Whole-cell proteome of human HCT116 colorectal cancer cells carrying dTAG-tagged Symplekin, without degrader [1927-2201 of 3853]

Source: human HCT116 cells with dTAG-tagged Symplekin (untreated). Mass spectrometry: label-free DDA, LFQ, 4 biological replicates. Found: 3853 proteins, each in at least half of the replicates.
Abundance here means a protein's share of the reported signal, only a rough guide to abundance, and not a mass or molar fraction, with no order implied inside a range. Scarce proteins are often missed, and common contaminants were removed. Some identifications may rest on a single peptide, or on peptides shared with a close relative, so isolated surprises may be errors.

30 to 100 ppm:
gene_name	accession	protein_name
AASDHPPT	Q9NRN7	L-aminoadipate-semialdehyde dehydrogenase-phosphopantetheinyl transferase
ABI1	Q8IZP0	Abl interactor 1
ACADSB	P45954	Short/branched chain specific acyl-CoA dehydrogenase, mitochondrial
ACIN1	Q9UKV3	Apoptotic chromatin condensation inducer in the nucleus
ACOT13	Q9NPJ3	Acyl-coenzyme A thioesterase 13
ACTB	P60709	Actin, cytoplasmic 1
ADI1	Q9BV57	Acireductone dioxygenase
AGFG1	P52594	Arf-GAP domain and FG repeat-containing protein 1
AK3	Q9UIJ7	GTP:AMP phosphotransferase AK3, mitochondrial
ARGLU1	Q9NWB6	Arginine and glutamate-rich protein 1
ARIH1	Q9Y4X5	E3 ubiquitin-protein ligase ARIH1
ARL8B	Q9NVJ2	ADP-ribosylation factor-like protein 8B
ASL	P04424	Argininosuccinate lyase
ATAD1	Q8NBU5	Outer mitochondrial transmembrane helix translocase
ATP6V1B2	P21281	V-type proton ATPase subunit B, brain isoform
BCAS2	O75934	Pre-mRNA-splicing factor SPF27
BIN1	O00499	Myc box-dependent-interacting protein 1
BNIP1	Q12981	Vesicle transport protein SEC20
BPNT2	Q9NX62	Golgi-resident adenosine 3',5'-bisphosphate 3'-phosphatase
BRK1	Q8WUW1	Protein BRICK1
BROX	Q5VW32	BRO1 domain-containing protein BROX
CALD1	Q05682	Caldesmon
CAMTA1	A0A8V8TQA4	Calmodulin binding transcription activator 1
CASP8	Q14790	Caspase-8
CAVIN3	Q969G5	Caveolae-associated protein 3
CBX1	P83916	Chromobox protein homolog 1
CD99	P14209	CD99 antigen
CDC20	Q12834	Cell division cycle protein 20 homolog
CDH3	P22223	Cadherin-3
CDK11B	P21127	Cyclin-dependent kinase 11B
CDK5RAP3	Q96JB5	CDK5 regulatory subunit-associated protein 3
CDK7	P50613	Cyclin-dependent kinase 7
CDKN2AIPNL	Q96HQ2	CDKN2AIP N-terminal-like protein
CLPB	Q9H078	Mitochondrial disaggregase
CNIH4	Q9P003	Protein cornichon homolog 4
CNOT3	O75175	CCR4-NOT transcription complex subunit 3
COPG2	Q9UBF2	Coatomer subunit gamma-2
CORO7/PAM16	P57737	Coronin-7
CRABP2	P29373	Cellular retinoic acid-binding protein 2
CSTF3	Q12996	Cleavage stimulation factor subunit 3
CTSL	P07711	Procathepsin L
CTTNBP2NL	Q9P2B4	CTTNBP2 N-terminal-like protein
CUL1	Q13616	Cullin-1
CYP4X1	Q8N118	Cytochrome P450 4X1
DCPS	Q96C86	m7GpppX diphosphatase
DCTN4	Q9UJW0	Dynactin subunit 4
DCUN1D5	Q9BTE7	DCN1-like protein 5
DDX20	Q9UHI6	Probable ATP-dependent RNA helicase DDX20
DHX29	Q7Z478	ATP-dependent RNA helicase DHX29
DLG1	Q12959	Disks large homolog 1
DNAJC11	Q9NVH1	DnaJ homolog subfamily C member 11
DNAJC3	Q13217	DnaJ homolog subfamily C member 3
DNPEP	Q9ULA0	Aspartyl aminopeptidase
DPH5	Q9H2P9	Diphthine methyl ester synthase
DPM1	O60762	Dolichol-phosphate mannosyltransferase subunit 1
DPP9	Q86TI2	Dipeptidyl peptidase 9
DUSP3	P51452	Dual specificity protein phosphatase 3
DYNC1LI2	O43237	Cytoplasmic dynein 1 light intermediate chain 2
EDC3	Q96F86	Enhancer of mRNA-decapping protein 3
EIF2B2	P49770	Translation initiation factor eIF2B subunit beta
EMC1	Q8N766	ER membrane protein complex subunit 1
EMG1	Q92979	Ribosomal RNA small subunit methyltransferase NEP1
EML2	O95834	Echinoderm microtubule-associated protein-like 2
ERGIC1	Q969X5	Endoplasmic reticulum-Golgi intermediate compartment protein 1
ESYT2	A0FGR8	Extended synaptotagmin-2
ETHE1	O95571	Persulfide dioxygenase ETHE1, mitochondrial
EXOSC10	Q01780	Exosome complex component 10
EXOSC6	Q5RKV6	Exosome complex component MTR3
FAHD1	Q6P587	Oxaloacetate tautomerase FAHD1, mitochondrial
FAM136A	Q96C01	Protein FAM136A
FAM50A	Q14320	Protein FAM50A
FBXL18	Q96ME1	F-box/LRR-repeat protein 18
FECH	P22830	Ferrochelatase, mitochondrial
FOSL1	P15407	Fos-related antigen 1
FTO	Q9C0B1	Alpha-ketoglutarate-dependent dioxygenase FTO
FTSJ3	Q8IY81	pre-rRNA 2'-O-ribose RNA methyltransferase FTSJ3
GAN	Q9H2C0	Gigaxonin
GATAD2B	Q8WXI9	Transcriptional repressor p66-beta
GDA	Q9Y2T3	Guanine deaminase
GEMIN5	Q8TEQ6	Gem-associated protein 5
GGH	Q92820	Gamma-glutamyl hydrolase
GIPC1	O14908	PDZ domain-containing protein GIPC1
GOLM1	Q8NBJ4	Golgi membrane protein 1
GOLPH3	Q9H4A6	Golgi phosphoprotein 3
GOPC	Q9HD26	Golgi-associated PDZ and coiled-coil motif-containing protein
GPC1	P35052	Glypican-1
GPRC5A	Q8NFJ5	Retinoic acid-induced protein 3
HAGH	Q16775	Hydroxyacylglutathione hydrolase, mitochondrial
HCCS	P53701	Holocytochrome c-type synthase
HDDC2	Q7Z4H3	5'-deoxynucleotidase HDDC2
HEATR1	Q9H583	HEAT repeat-containing protein 1
HEBP1	Q9NRV9	Heme-binding protein 1
HGH1	Q9BTY7	Protein HGH1 homolog
HSPBP1	Q9NZL4	Hsp70-binding protein 1
HTATIP2	Q9BUP3	Protein HTATIP2
IDH3G	P51553	Isocitrate dehydrogenase [NAD] subunit gamma, mitochondrial
INF2	Q27J81	Inverted formin-2
IPO11	Q9UI26	Importin-11
IPO4	Q8TEX9	Importin-4
JAGN1	Q8N5M9	Protein jagunal homolog 1
KIF4A	O95239	Chromosome-associated kinesin KIF4A
KPNA6/KPNA5	O60684	Importin subunit alpha-7
LAD1	O00515	Ladinin-1
LDLR	P01130	Low-density lipoprotein receptor
LEMD3	Q9Y2U8	Inner nuclear membrane protein Man1
LEO1	Q8WVC0	RNA polymerase-associated protein LEO1
LLPH	Q9BRT6	Protein LLP homolog
LSG1	Q9H089	Large subunit GTPase 1 homolog
LYPLA2	O95372	Acyl-protein thioesterase 2
MAP2K4	P45985	Dual specificity mitogen-activated protein kinase kinase 4
MAPK15	Q8TD08	Mitogen-activated protein kinase 15
MAPKAPK3	Q16644	MAP kinase-activated protein kinase 3
MAPRE2	Q15555	Microtubule-associated protein RP/EB family member 2
MARCHF5	Q9NX47	E3 ubiquitin-protein ligase MARCHF5
METTL1	Q9UBP6	tRNA (guanine-N(7)-)-methyltransferase
MFAP1	P55081	Microfibrillar-associated protein 1
MICA	Q29983	MHC class I polypeptide-related sequence A
MMS19	Q96T76	MMS19 nucleotide excision repair protein homolog
MOGS	Q13724	Mannosyl-oligosaccharide glucosidase
MORF4L1	Q9UBU8	Mortality factor 4-like protein 1
MPDU1	J3KSI4	Mannose-P-dolichol utilization defect 1 protein
MPST	P25325	3-mercaptopyruvate sulfurtransferase
MRFAP1	Q9Y605	MORF4 family-associated protein 1
MRM3	Q9HC36	rRNA methyltransferase 3, mitochondrial
MRPL10	Q7Z7H8	Large ribosomal subunit protein uL10m
MRPL15	Q9P015	Large ribosomal subunit protein uL15m
MRPL21	Q7Z2W9	Large ribosomal subunit protein bL21m
MRPL22	Q9NWU5	Large ribosomal subunit protein uL22m
MRPL24	Q96A35	Large ribosomal subunit protein uL24m
MRPL38	Q96DV4	Large ribosomal subunit protein mL38
MRPL42	Q9Y6G3	Large ribosomal subunit protein mL42
MRPL45	Q9BRJ2	Large ribosomal subunit protein mL45
MRPS10	P82664	Small ribosomal subunit protein uS10m
MRPS14	O60783	Small ribosomal subunit protein uS14m
MRPS24	Q96EL2	Small ribosomal subunit protein uS3m
MRRF	Q96E11	Ribosome-recycling factor, mitochondrial
MT-CO3	P00414	Cytochrome c oxidase subunit 3
MT-CYB	P00156	Cytochrome b
MVD	P53602	Diphosphomevalonate decarboxylase
MYLK	Q15746	Myosin light chain kinase, smooth muscle
MYO5A	Q9Y4I1	Unconventional myosin-Va
MYO6	Q9UM54	Unconventional myosin-VI
NAPRT	Q6XQN6	Nicotinate phosphoribosyltransferase
NCAPG	Q9BPX3	Condensin complex subunit 3
NCAPG2	Q86XI2	Condensin-2 complex subunit G2
NCAPH	Q15003	Condensin complex subunit 2
NDRG3	Q9UGV2	Protein NDRG3
NDUFA3	O95167	NADH dehydrogenase [ubiquinone] 1 alpha subcomplex subunit 3
NDUFAF2	Q8N183	NADH dehydrogenase [ubiquinone] 1 alpha subcomplex assembly factor 2
NDUFV1	P49821	NADH dehydrogenase [ubiquinone] flavoprotein 1, mitochondrial
NDUFV3	P56181	NADH dehydrogenase [ubiquinone] flavoprotein 3, mitochondrial
NENF	Q9UMX5	Neudesin
NFKB2	Q00653	Nuclear factor NF-kappa-B p100 subunit
NIF3L1	Q9GZT8	NIF3-like protein 1
NIP7	Q9Y221	60S ribosome subunit biogenesis protein NIP7 homolog
NLE1	Q9NVX2	Notchless protein homolog 1
NOL3	O60936	Nucleolar protein 3
NOP58	Q9Y2X3	Nucleolar protein 58
NTMT1	Q9BV86	N-terminal Xaa-Pro-Lys N-methyltransferase 1
NUP153	P49790	Nuclear pore complex protein Nup153
NUSAP1	Q9BXS6	Nucleolar and spindle-associated protein 1
NXF1	Q9UBU9	Nuclear RNA export factor 1
OSBPL8	Q9BZF1	Oxysterol-binding protein-related protein 8
OSBPL9	Q96SU4	Oxysterol-binding protein-related protein 9
OXCT1	P55809	Succinyl-CoA:3-ketoacid coenzyme A transferase 1, mitochondrial
OXSR1	O95747	Serine/threonine-protein kinase OSR1
P3H1	Q32P28	Prolyl 3-hydroxylase 1
PABIR2	Q7Z309	PABIR family member 2
PACSIN3	Q9UKS6	Protein kinase C and casein kinase substrate in neurons protein 3
PAF1	Q8N7H5	RNA polymerase II-associated factor 1 homolog
PARN	O95453	Poly(A)-specific ribonuclease PARN
PARVA	Q9NVD7	Alpha-parvin
PAWR	Q96IZ0	PRKC apoptosis WT1 regulator protein
PBDC1	Q9BVG4	Protein PBDC1
PCYOX1	Q9UHG3	Prenylcysteine oxidase 1
PCYT2	Q99447	Ethanolamine-phosphate cytidylyltransferase
PDXDC1	Q6P996	Pyridoxal-dependent decarboxylase domain-containing protein 1
PGRMC2	O15173	Membrane-associated progesterone receptor component 2
PIK3R4	Q99570	Phosphoinositide 3-kinase regulatory subunit 4
PLAA	Q9Y263	Phospholipase A-2-activating protein
PLS1	Q14651	Plastin-1
PLXNA2	O75051	Plexin-A2
PM20D2	Q8IYS1	Xaa-Arg dipeptidase
PODXL	O00592	Podocalyxin
POLE3	Q9NRF9	DNA polymerase epsilon subunit 3
POLR1E	Q9GZS1	DNA-directed RNA polymerase I subunit RPA49
POLR2B	P30876	DNA-directed RNA polymerase II subunit RPB2
POLR2C	P19387	DNA-directed RNA polymerase II subunit RPB3
PPIAL4A	Q9Y536	Peptidyl-prolyl cis-trans isomerase A-like 4A
PPIL4	Q8WUA2	Peptidyl-prolyl cis-trans isomerase-like 4
PPP1CB	P62140	Serine/threonine-protein phosphatase PP1-beta catalytic subunit
PPP1R2/PPP1R2B	P41236	Protein phosphatase inhibitor 2
PSMG3	Q9BT73	Proteasome assembly chaperone 3
PTRHD1	Q6GMV3	Putative peptidyl-tRNA hydrolase PTRHD1
PWP1	Q13610	Periodic tryptophan protein 1 homolog
RAB25	P57735	Ras-related protein Rab-25
RAE1	P78406	mRNA export factor RAE1
RALB	P11234	Ras-related protein Ral-B
RB1	P06400	Retinoblastoma-associated protein
RBM10	P98175	RNA-binding protein 10
RBM26	Q5T8P6	RNA-binding protein 26
RDH11	Q8TC12	Retinol dehydrogenase 11
RDH13	Q8NBN7	Retinol dehydrogenase 13
RETSAT	Q6NUM9	All-trans-retinol 13,14-reductase
RFC1	P35251	Replication factor C subunit 1
RFC3	P40938	Replication factor C subunit 3
RIMOC1	A6NDU8	RAB7A-interacting MON1-CCZ1 complex subunit 1
RMDN1	Q96DB5	Regulator of microtubule dynamics protein 1
RNF220	Q5VTB9	E3 ubiquitin-protein ligase RNF220
RNF40	O75150	E3 ubiquitin-protein ligase BRE1B
RNPEP	Q9H4A4	Aminopeptidase B
ROCK2	O75116	Rho-associated protein kinase 2
RPAP3	Q9H6T3	RNA polymerase II-associated protein 3
RRP1	P56182	Ribosomal RNA processing protein 1 homolog A
RTKN	Q9BST9	Rhotekin
SAP30BP	Q9UHR5	SAP30-binding protein
SCAMP4	Q969E2	Secretory carrier-associated membrane protein 4
SCRN1	Q12765	Secernin-1
SDF4	Q9BRK5	45 kDa calcium-binding protein
SEPTIN10	Q9P0V9	Septin-10
SEPTIN8	Q92599	Septin-8
SETD3	Q86TU7	Actin-histidine N-methyltransferase
SGPL1	O95470	Sphingosine-1-phosphate lyase 1
SH3BGRL	O75368	Adapter SH3BGRL
SLC38A2	Q96QD8	Sodium-coupled neutral amino acid symporter 2
SLIT1	O75093	Slit homolog 1 protein
SMC2	O95347	Structural maintenance of chromosomes protein 2
SMC3	Q9UQE7	Structural maintenance of chromosomes protein 3
SNAP23	O00161	Synaptosomal-associated protein 23
SON	P18583	Protein SON
SPATS2L	Q9NUQ6	SPATS2-like protein
SPC24	Q8NBT2	Kinetochore protein Spc24
SPTLC2	O15270	Serine palmitoyltransferase 2
STAT3	P40763	Signal transducer and activator of transcription 3
STX7	O15400	Syntaxin-7
STXBP2	Q15833	Syntaxin-binding protein 2
SURF1	Q15526	Surfeit locus protein 1
SURF4	O15260	Surfeit locus protein 4
SWAP70	Q9UH65	Switch-associated protein 70
TBCD	Q9BTW9	Tubulin-specific chaperone D
TBL1XR1	Q9BZK7	F-box-like/WD repeat-containing protein TBL1XR1
TFB1M	Q8WVM0	Dimethyladenosine transferase 1, mitochondrial
TIPRL	O75663	TIP41-like protein
TM9SF2	Q99805	Transmembrane 9 superfamily member 2
TMEM205	Q6UW68	Transmembrane protein 205
TMEM41B	Q5BJD5	Transmembrane protein 41B
TMEM43	Q9BTV4	Transmembrane protein 43
TMTC3	Q6ZXV5	Protein O-mannosyl-transferase TMTC3
TNPO2	O14787	Transportin-2
TOMM7	Q9P0U1	Mitochondrial import receptor subunit TOM7 homolog
TRA2A	Q13595	Transformer-2 protein homolog alpha
TRAPPC3	O43617	Trafficking protein particle complex subunit 3
TRIM26	Q12899	Tripartite motif-containing protein 26
TRIP10	Q15642	Cdc42-interacting protein 4
TRIP12	Q14669	E3 ubiquitin-protein ligase TRIP12
TRIP13	Q15645	Pachytene checkpoint protein 2 homolog
TRIP6	Q15654	Thyroid receptor-interacting protein 6
TRNT1	Q96Q11	CCA tRNA nucleotidyltransferase 1, mitochondrial
TXLNA	P40222	Alpha-taxilin
UAP1	Q16222	UDP-N-acetylhexosamine pyrophosphorylase
UBE2O	Q9C0C9	(E3-independent) E2 ubiquitin-conjugating enzyme
UBE3A	Q05086	Ubiquitin-protein ligase E3A
UBFD1	O14562	Ubiquitin domain-containing protein UBFD1
UBLCP1	Q8WVY7	Ubiquitin-like domain-containing CTD phosphatase 1
UBXN7	O94888	UBX domain-containing protein 7
UCK2	Q9BZX2	Uridine-cytidine kinase 2
UQCC2	Q9BRT2	Ubiquinol-cytochrome c reductase complex assembly factor 2
WBP11	Q9Y2W2	WW domain-binding protein 11
WDHD1	O75717	WD repeat and HMG-box DNA-binding protein 1
WDR45B	Q5MNZ6	WD repeat domain phosphoinositide-interacting protein 3
YARS2	Q9Y2Z4	Tyrosine--tRNA ligase, mitochondrial
YME1L1	Q96TA2	ATP-dependent zinc metalloprotease YME1L1
ZC3HAV1	Q7Z2W4	Zinc finger CCCH-type antiviral protein 1
ZNF622	Q969S3	Cytoplasmic 60S subunit biogenesis factor ZNF622
ZNF804A	Q7Z570	Zinc finger protein 804A